## KTN1 Kinectin 1, Macaca fascicularis

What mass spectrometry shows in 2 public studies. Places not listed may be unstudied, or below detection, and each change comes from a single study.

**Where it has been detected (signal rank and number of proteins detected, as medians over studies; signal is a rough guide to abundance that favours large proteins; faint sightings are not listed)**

- spinal cord [rank 720 of 5200 (1 study)]
- cerebral cortex [rank 740 of 5300 (1 study)]

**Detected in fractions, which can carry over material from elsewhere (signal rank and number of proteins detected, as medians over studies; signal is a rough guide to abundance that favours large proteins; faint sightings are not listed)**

- cerebral cortex, synaptosomes [rank 1200 of 7900 (1 study)]